== Macaca fascicularis NDUFA9 (NADH:ubiquinone oxidoreductase subunit A9) ==

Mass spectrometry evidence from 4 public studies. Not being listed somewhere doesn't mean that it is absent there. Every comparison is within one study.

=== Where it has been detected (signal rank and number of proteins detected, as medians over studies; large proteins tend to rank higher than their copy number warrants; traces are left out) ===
cerebral cortex | no. 360 of 5300 (1 study)
sperm | no. 210 of 1500 (1 study)
spinal cord | no. 510 of 5200 (1 study)
liver | no. 1400 of 4300 (1 study)

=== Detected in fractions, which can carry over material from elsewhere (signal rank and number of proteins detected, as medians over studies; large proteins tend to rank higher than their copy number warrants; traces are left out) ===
cerebral cortex, synaptosomes | no. 880 of 7900 (1 study)